NEK9, Serine/threonine-protein kinase Nek9 in Homo sapiens [Q8TD19] (entries 1 to 286 of 860)

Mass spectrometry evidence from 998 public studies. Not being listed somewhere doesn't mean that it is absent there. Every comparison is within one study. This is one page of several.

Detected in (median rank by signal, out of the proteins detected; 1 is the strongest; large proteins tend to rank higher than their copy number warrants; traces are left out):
* T2 cells — no. 430 of 4700 (1 study)
* CD4+CCR6+ T cells — no. 620 of 5000 (1 study)
* blood serum — no. 330 of 1300 (1 study)
* mesangial cells — no. 770 of 6800 (1 study)
* MRC-5 cells (Homo sapiens with Simian adenovirus Y25 with Severe acute respiratory syndrome coronavirus 2) — no. 750 of 5900 (1 study)
* naive T cells — no. 740 of 5400 (1 study)
* HFFF-TERT fibroblasts (Homo sapiens with human cytomegalovirus) — no. 780 of 5800 (1 study)
* SNU-C5 cells (Homo sapiens with Escherichia coli) — no. 1000 of 9100 (1 study)
* SNU-C5 cells — no. 940 of 8000 (1 study)
* CD34+ hematopoietic stem/progenitor cells — no. 880 of 7000 (1 study)
* ML-2 cells — no. 810 of 5800 (1 study)
* OCI-Ly1 cells — no. 1000 of 7900 (1 study)
* iPSC-derived neuronal cells — no. 1000 of 7600 (1 study)
* osteoblasts — no. 970 of 7100 (1 study)
* A549 cells (Homo sapiens with Simian adenovirus Y25 with Severe acute respiratory syndrome coronavirus 2) — no. 930 of 6400 (1 study)
* Panc 10.05 cells — no. 870 of 5500 (1 study)
* cervical squamous cell carcinoma cells — no. 940 of 6300 (1 study)
* memory T cells — no. 900 of 5500 (1 study)
* mammary xenograft tumor (Homo sapiens with Mus musculus) — no. 1100 of 8100 (1 study)
* MOLT-4 cells — no. 940 of 5600 (2 studies, 750 to 1100)
* kidney organoids — no. 760 of 3500 (1 study)
* synovial membrane — no. 1100 of 7000 (1 study)
* peripheral blood mononuclear cells — no. 1000 of 5900 (5 studies, 540 to 1600)
* UPMM3 cells — no. 750 of 3200 (1 study)
* CD3+ T cells — no. 760 of 3100 (1 study)
* HFFF2 cells — no. 1100 of 6700 (1 study)
* OCI-AML5 cells — no. 1100 of 5900 (1 study)
* COR-L24 cells — no. 1300 of 8500 (1 study)
* THP-1 macrophages (Homo sapiens with Vaccinia virus) — no. 1200 of 7200 (1 study)
* lentoid bodies — no. 1300 of 8700 (1 study)
* SCC13 cells — no. 940 of 4400 (1 study)
* GSC456 glioblastoma stem cells — no. 1200 of 7000 (1 study)
* lymphoma cell lines — no. 1400 of 9100 (1 study)
* HFFF-TERT fibroblasts — no. 1200 of 6900 (2 studies, 790 to 1600)
* pericytes — no. 1200 of 6500 (1 study)
* UPMM2 cells — no. 800 of 3000 (1 study)
* JeKo-1 cells — no. 1100 of 5500 (1 study)
* kidney tubular epithelial cells — no. 1400 of 9200 (1 study)
* fibroblasts (Homo sapiens with Murine respirovirus) — no. 1300 of 7300 (1 study)
* D283 Med cells — no. 1500 of 9600 (1 study)
* pleura — no. 1100 of 5500 (1 study)
* lymphoblastoid cells — no. 890 of 3600 (2 studies, 500 to 1300)
* conventional CD4+ T cells — no. 810 of 3000 (1 study)
* RS4;11 cells — no. 1100 of 5800 (1 study)
* anterior lens capsule — no. 1100 of 5500 (1 study)
* RC-K8 cells — no. 1400 of 7800 (1 study)
* synovial fibroblasts — no. 1200 of 6000 (1 study)
* MV4-11 cells — no. 1200 of 6300 (6 studies, 980 to 2100)
* kidney tubules — no. 1100 of 5000 (1 study)
* KG-1a cells — no. 1200 of 6000 (1 study)
* NALM-6 cells — no. 1400 of 8100 (1 study)
* iPSC-derived astrocytes (Homo sapiens with JC polyomavirus) — no. 1400 of 7600 (1 study)
* MRC-5 cells — no. 1100 of 4700 (2 studies, 770 to 1400)
* K029A cells — no. 1300 of 6600 (1 study)
* tumor — no. 1300 of 6200 (1 study)
* CD4+ T cells — no. 1400 of 7700 (3 studies, 1200 to 4700)
* HFFF-TERT fibroblasts (Homo sapiens with Vaccinia virus) — no. 1300 of 6900 (2 studies, 930 to 1800)
* Ewing sarcoma cells — no. 1400 of 7300 (1 study)
* LS180 cells — no. 1700 of 11000 (1 study)
* pericytes (Homo sapiens with Human immunodeficiency virus 1 with Severe acute respiratory syndrome coronavirus 2) — no. 1300 of 6500 (1 study)
* colon cancer cells — no. 1300 of 6100 (1 study)
* pancreatic tumor — no. 1500 of 8200 (2 studies, 1400 to 1700)
* U1 cells (Homo sapiens with Human immunodeficiency virus 1) — no. 1400 of 6400 (1 study)
* OCI-AML2 cells — no. 1200 of 5200 (2 studies, 1100 to 1300)
* HFFF-TERT fibroblasts (Homo sapiens with Human betaherpesvirus 5) — no. 1400 of 7000 (2 studies, 1200 to 1600)
* embryoid bodies — no. 1500 of 7200 (1 study)
* Mono-Mac-6 cells — no. 1300 of 6000 (1 study)
* LM2 cells — no. 1500 of 7400 (1 study)
* SD-1 cells — no. 1300 of 5700 (1 study)
* hTERT RPE-1 cells — no. 1500 of 7100 (3 studies, 930 to 2400)
* platelets — no. 1000 of 3500 (5 studies, 770 to 1300)
* T24 cells — no. 1500 of 7700 (2 studies)
* renal proximal tubular epithelial cells — no. 1500 of 7500 (1 study)
* ovarian clear cell carcinoma cells — no. 1400 of 6100 (1 study)
* urothelial cells — no. 1500 of 7500 (1 study)
* renal proximal tubular epithelial cells (Homo sapiens with BK polyomavirus) — no. 1500 of 7500 (1 study)
* RPE1 cells — no. 1200 of 4600 (3 studies, 1000 to 2200)
* bronchoalveolar lavage fluid — no. 1200 of 4600 (1 study)
* urothelial cells (Homo sapiens with BK polyomavirus) — no. 1500 of 7500 (1 study)
* pericytes (Homo sapiens with Severe acute respiratory syndrome coronavirus 2) — no. 1400 of 6500 (1 study)
* NCI-H1568 cells — no. 1500 of 7200 (1 study)
* cancer cell lines — no. 1500 of 6900 (2 studies, 1300 to 1700)
* LNCaP AI cells — no. 1500 of 6700 (1 study)
* iPSC-derived cardiac cells — no. 1500 of 6800 (1 study)
* skin fibroblasts — no. 1200 of 4100 (9 studies, middle half 1000 to 1500)
* midbrain organoids — no. 1500 of 6300 (1 study)
* EOL-1 cells — no. 1400 of 5900 (1 study)
* U-87 MG cells — no. 1600 of 7400 (3 studies, 830 to 2000)
* BT-549 cells — no. 1600 of 7000 (3 studies, 1300 to 1900)
* Hep3B2.1-7 cells — no. 1500 of 6600 (1 study)
* SIG-M5 cells — no. 1400 of 5800 (1 study)
* blood platelets — no. 950 of 2600 (4 studies, 710 to 1300)
* regulatory T cells — no. 1000 of 3100 (1 study)
* mature monocyte-derived dendritic cells (Homo sapiens with human herpesvirus 1) — no. 1200 of 3800 (1 study)
* blood neutrophils — no. 1200 of 4000 (7 studies, 930 to 1900)
* THP-1 macrophages — no. 1400 of 5500 (7 studies, 1100 to 3000)
* induced regulatory T cells — no. 1100 of 3500 (1 study)
* adipose tissue mast cells — no. 1000 of 3000 (1 study)
* AML cells — no. 1500 of 5800 (4 studies, 1000 to 2200)
* pancreatic stroma — no. 860 of 2000 (1 study)
* iPSC-derived microglia — no. 1600 of 6700 (2 studies, 980 to 2200)
* stem cell-derived cerebral organoids — no. 1400 of 5600 (1 study)
* heart left ventricle — no. 1600 of 6800 (2 studies, 1200 to 2000)
* dental pulp stem cells — no. 1300 of 4400 (1 study)
* JHOC-5 cells — no. 1600 of 6900 (2 studies, 760 to 2500)
* MDA-MB-231-LM2 cells — no. 1500 of 5600 (1 study)
* placenta barrier model — no. 1600 of 7000 (1 study)
* peripheral blood leukocytes — no. 1300 of 4100 (1 study)
* chronic lymphocytic leukemia cells — no. 1200 of 3800 (3 studies, 830 to 1800)
* ME-1 cells — no. 1500 of 5800 (1 study)
* osteosarcoma cells — no. 1700 of 7100 (1 study)
* A549-hACE2 cells (Homo sapiens with Severe acute respiratory syndrome coronavirus 2) — no. 1600 of 6700 (1 study)
* KBM-7 cells — no. 1700 of 7500 (1 study)
* MM6 cells — no. 1500 of 5900 (1 study)
* right atrium — no. 1400 of 5200 (2 studies, 1000 to 1800)
* Jurkat cells — no. 1600 of 6300 (16 studies, middle half 1400 to 2200)
* PSN1 cells — no. 1900 of 8900 (1 study)
* hESC-derived organoids — no. 1700 of 7200 (1 study)
* OCI-AML3 cells — no. 1300 of 4300 (3 studies, 1100 to 1800)
* meibomian gland carcinoma cells — no. 1300 of 3800 (1 study)
* A549-hACE2 cells — no. 1700 of 6700 (1 study)
* adrenal gland — no. 1600 of 6300 (3 studies, 1200 to 2100)
* iPSC-derived cardiomyocytes — no. 1400 of 4700 (6 studies, 1000 to 2800)
* pluripotent stem cell-derived neurons — no. 1300 of 4100 (1 study)
* DU145 cells — no. 1600 of 6200 (2 studies, 1300 to 2000)
* CD34+ bone marrow cells — no. 1300 of 4100 (1 study)
* BT-474 cells — no. 1600 of 5800 (4 studies, 800 to 1700)
* SNU-423 cells — no. 1700 of 6600 (1 study)
* fibroblasts (Homo sapiens with human cytomegalovirus) — no. 1700 of 6600 (1 study)
* skeletal muscle myotubes — no. 1200 of 3400 (2 studies, 1000 to 1400)
* MOLM-13 cells — no. 1500 of 4800 (4 studies, 1400 to 2300)
* SW1990 cells — no. 1800 of 7000 (1 study)
* A549 cells (Homo sapiens with Severe acute respiratory syndrome coronavirus 2) — no. 1600 of 5500 (2 studies, 1200 to 1900)
* neural stem cells — no. 1900 of 8400 (2 studies, 1200 to 2600)
* EA.hy926 cells — no. 1900 of 7900 (2 studies, 1200 to 2600)
* skin mast cells — no. 1100 of 2900 (1 study)
* fibroblasts — no. 1700 of 6800 (5 studies, 1300 to 3500)
* SH-SY5Y cells — no. 1800 of 7500 (13 studies, middle half 1700 to 2500)
* iPSC-derived neural cells — no. 1900 of 8300 (1 study)
* skeletal muscle fibers — no. 1100 of 2800 (2 studies, 1000 to 1300)
* DAOY cells — no. 1700 of 5900 (2 studies, 570 to 2700)
* BJ-5ta cells — no. 1700 of 6400 (1 study)
* A-498 cells — no. 1900 of 7400 (1 study)
* SET-2 cells — no. 1700 of 5900 (1 study)
* Tig120 fibroblasts — no. 1300 of 3500 (1 study)
* A431 cells — no. 1900 of 7900 (3 studies, 1400 to 2800)
* peripheral blood leukemia cells — no. 1600 of 5600 (3 studies, 1500 to 1700)
* brown adipocytes — no. 1200 of 3100 (1 study)
* UPMD2 cells — no. 1200 of 3200 (1 study)
* Burkitt lymphoma tumor — no. 1500 of 4900 (1 study)
* embryonic stem cells — no. 1900 of 7200 (5 studies, 450 to 3000)
* THP-1 cells — no. 1500 of 4800 (17 studies, middle half 1200 to 2000)
* SK-N-SH cells — no. 1300 of 3300 (1 study)
* mobilized peripheral blood CD34+ cells — no. 2000 of 8300 (1 study)
* Kasumi-1 cells — no. 1500 of 4500 (3 studies)
* pancreatic neuroendocrine neoplasm — no. 1900 of 7000 (1 study)
* HCCLM3 cells — no. 1700 of 5800 (1 study)
* iPSC-derived myoblasts — no. 1700 of 5700 (1 study)
* U937 cells — no. 1600 of 5400 (6 studies, 1200 to 2300)
* dermal fibroblasts — no. 1700 of 5700 (9 studies, middle half 1400 to 2000)
* SK-MEL-28 cells — no. 2400 of 11000 (1 study)
* intermediate monocytes — no. 1500 of 4100 (1 study)
* monocyte-derived mature dendritic cells (Homo sapiens with Human alphaherpesvirus 1) — no. 1400 of 3900 (1 study)
* 1BR3-hTERT cells — no. 1900 of 7400 (1 study)
* SGBS preadipocytes — no. 1200 of 2600 (1 study)
* LNCaP cells — no. 1800 of 6100 (6 studies, 1200 to 2800)
* neutrophils — no. 1300 of 3100 (4 studies, 700 to 1600)
* bone marrow mesenchymal stem cells — no. 1700 of 5500 (2 studies, 1700 to 1800)
* iPSC-derived retinal pigment epithelium — no. 2000 of 7600 (1 study)
* leukemic stem/progenitor cells — no. 2000 of 7800 (1 study)
* cancer-associated fibroblasts — no. 1900 of 6700 (2 studies, 1400 to 2400)
* left atrium — no. 1700 of 5300 (1 study)
* tonsil — no. 1600 of 5000 (1 study)
* giant cell tumor of bone cells — no. 1900 of 7000 (1 study)
* glioblastoma cells — no. 1900 of 6800 (4 studies, 1600 to 2000)
* PL-21 cells — no. 1800 of 5700 (1 study)
* mature monocyte-derived dendritic cells (Homo sapiens with human herpesvirus 2) — no. 1400 of 3800 (1 study)
* OPM-2 cells — no. 2100 of 8100 (1 study)
* SK-N-SH cells (Homo sapiens with Japanese encephalitis virus) — no. 1300 of 3200 (1 study)
* TIG-3 cells — no. 1900 of 6700 (1 study)
* BT40 cells — no. 1600 of 4600 (1 study)
* SW1463 cells — no. 2200 of 8600 (1 study)
* B-ALL cells — no. 1000 of 1800 (1 study)
* sputum — no. 1200 of 2600 (1 study)
* DLD-1 cells — no. 1600 of 4200 (8 studies, middle half 1400 to 1800)
* pancreatic duct-like organoids — no. 1700 of 5200 (2 studies, 1300 to 2200)
* SK-N-SH cells (Homo sapiens with West Nile virus) — no. 1400 of 3200 (1 study)
* THP-1 cells (Homo sapiens with Semliki Forest virus) — no. 1700 of 4900 (1 study)
* SW480 cells — no. 2000 of 6700 (8 studies, middle half 1800 to 2200)
* NCI-H929 cells — no. 2200 of 8500 (1 study)
* HaCaT cells — no. 1800 of 5800 (5 studies, 1300 to 2000)
* kidney tubulointerstitium — no. 2000 of 6800 (1 study)
* mesenchymal stem cells — no. 1700 of 4800 (4 studies, 1600 to 1800)
* HaCaT cells (Homo sapiens with Human alphaherpesvirus 1) — no. 1900 of 5800 (1 study)
* KG-1 cells — no. 1900 of 6000 (1 study)
* teratoma — no. 1400 of 3400 (1 study)
* monocytes (Homo sapiens with Zika virus) — no. 1300 of 2800 (1 study)
* adipocytes — no. 1500 of 3700 (2 studies, 1400 to 1600)
* meninges — no. 1400 of 3100 (1 study)
* SEM cells — no. 2200 of 8100 (1 study)
* SUM159PT cells — no. 1800 of 5600 (5 studies, 990 to 3200)
* patient-derived tumoroids — no. 2000 of 6600 (1 study)
* SK-OV-3 cells — no. 1700 of 4800 (3 studies, 1700 to 2600)
* HEL92.1.7 cells — no. 1900 of 5800 (1 study)
* PC-3 cells — no. 2100 of 6900 (7 studies, 1100 to 4000)
* imBMEP-A cells — no. 1500 of 3500 (1 study)
* HLE-B3 cells — no. 1700 of 4600 (1 study)
* AML blasts — no. 1900 of 5800 (2 studies, 1500 to 2300)
* T47D cells — no. 1800 of 5200 (6 studies, 660 to 2000)
* medulloblastoma tumor — no. 2300 of 8300 (1 study)
* skin tumor — no. 2000 of 6500 (1 study)
* ovarian tumor — no. 2100 of 7300 (3 studies, 1800 to 3000)
* NCI-H660 cells — no. 2400 of 9500 (1 study)
* differentiated neurons — no. 1400 of 3200 (1 study)
* iPSC-derived midbrain progenitor cells — no. 2000 of 6700 (1 study)
* testis — no. 1900 of 5700 (1 study)
* lung — no. 1900 of 5800 (5 studies, 1200 to 2300)
* RPMI-8226 cells — no. 2000 of 6200 (2 studies, 680 to 3300)
* B cells — no. 1400 of 2900 (3 studies, 420 to 1400)
* retinal pigment epithelium — no. 2100 of 7100 (1 study)
* NB1 cells — no. 2300 of 8300 (2 studies, 2200 to 2400)
* peripheral blood AML blasts — no. 1900 of 5500 (1 study)
* exocrine pancreas parenchyma — no. 2000 of 5900 (1 study)
* sperm — no. 1800 of 5000 (4 studies, 1100 to 3400)
* neural stem cell spheroids — no. 1300 of 2600 (1 study)
* MCF7 and T47D cells — no. 2200 of 7400 (1 study)
* Huh7 cells (Homo sapiens with SARS coronavirus) — no. 2100 of 6500 (1 study)
* JJN-3 cells — no. 2400 of 8400 (1 study)
* MIA PaCa-2 cells — no. 2000 of 6100 (9 studies, middle half 1200 to 2200)
* CD8+ CAR-T cells — no. 2000 of 6400 (1 study)
* thoracic aorta — no. 2100 of 6800 (1 study)
* PNT1A cells — no. 1900 of 5300 (1 study)
* Ramos cells — no. 1900 of 5500 (4 studies, 1800 to 2300)
* A549 cells — no. 2100 of 6500 (23 studies, middle half 1900 to 2500)
* CD8+ T cells — no. 1300 of 2600 (3 studies, 1300 to 1400)
* activated CD4+ T cells — no. 1500 of 3400 (1 study)
* bone marrow mesenchymal stromal cells — no. 1800 of 4800 (2 studies, 1400 to 2200)
* CHP-212 cells — no. 1100 of 1900 (1 study)
* foreskin fibroblasts — no. 1400 of 3000 (3 studies, 1300 to 1600)
* A431/CCKBR cells — no. 1600 of 3500 (1 study)
* 92-1 cells — no. 1400 of 2900 (1 study)
* HPAC cells — no. 2100 of 6100 (1 study)
* MFM223 and MDA-MB-231 cells — no. 2200 of 6900 (1 study)
* SaOS-2 cells — no. 2200 of 7000 (1 study)
* SK-N-SH cells (Homo sapiens with Severe acute respiratory syndrome coronavirus 2) — no. 1800 of 4600 (1 study)
* umbilical cord blood — no. 1200 of 2200 (1 study)
* BLM cells — no. 2300 of 7700 (1 study)
* colon organoids — no. 2000 of 5400 (2 studies, 1300 to 2600)
* A2780 cells — no. 2300 of 7300 (3 studies, 1800 to 3700)
* HEK293T cells — no. 2000 of 5500 (42 studies, middle half 1400 to 2500)
* ARPE-19 cells — no. 2200 of 6600 (2 studies, 1800 to 2500)
* monocytes — no. 1400 of 2900 (4 studies, 1000 to 1800)
* colorectal cancer organoids — no. 2100 of 6200 (3 studies, 2100 to 2900)
* left ventricle — no. 2000 of 5600 (4 studies, 1500 to 2400)
* metastatic pancreatic ductal adenocarcinoma tumor — no. 2200 of 7000 (1 study)
* HFF-1 cells — no. 1800 of 4700 (4 studies, 1500 to 2100)
* brainstem organoids — no. 1500 of 3000 (1 study)
* NCI-H2030 cells — no. 2000 of 5600 (2 studies, 1800 to 2200)
* spleen — no. 1500 of 3200 (1 study)
* KGN cells — no. 1700 of 4100 (3 studies, 1400 to 1900)
* dermis — no. 1400 of 2500 (2 studies, 960 to 1700)
* gastric tumor tissue immune cells — no. 1100 of 1600 (1 study)
* neuroepithelial stem cells — no. 1500 of 3200 (1 study)
* bone marrow plasma cells — no. 1700 of 3900 (1 study)
* colon submucosa/wall — no. 1500 of 3000 (1 study)
* melanoma — no. 2300 of 7300 (3 studies, 1700 to 2500)
* HAP1 cells — no. 2300 of 7100 (10 studies, middle half 1900 to 2800)
* bone marrow leukemic blasts — no. 1300 of 2200 (1 study)
* CD8+ T cell clones — no. 1500 of 2800 (1 study)
* kidney endothelial cells — no. 2500 of 8500 (1 study)
* SKOV3-IP1 cells — no. 2200 of 6300 (1 study)
* 1321N1 cells — no. 2800 of 11000 (1 study)
* KM12C cells — no. 2200 of 6800 (1 study)
* valve interstitial cells — no. 2400 of 7600 (1 study)
* brain microvascular endothelial cells — no. 1900 of 4900 (5 studies, 1700 to 4300)
* brain endothelial cells — no. 2500 of 8500 (1 study)
* blood — no. 1600 of 3400 (1 study)
* cerebral organoids — no. 2300 of 6800 (5 studies, 1800 to 4100)
* NCI-H1650 cells — no. 1600 of 3300 (1 study)
* medulloblastoma — no. 2400 of 7700 (2 studies, 2200 to 2600)
* NB4 cells — no. 1900 of 4900 (2 studies, 1300 to 2600)
* hepatic stellate cells — no. 2200 of 6400 (1 study)
* aortic endothelial cells — no. 2600 of 8600 (1 study)
* liver sinusoidal endothelial cells — no. 2300 of 6800 (1 study)
* ovary — no. 1700 of 3600 (2 studies, 1400 to 1900)
* macrophages — no. 1700 of 3600 (2 studies, 1100 to 2200)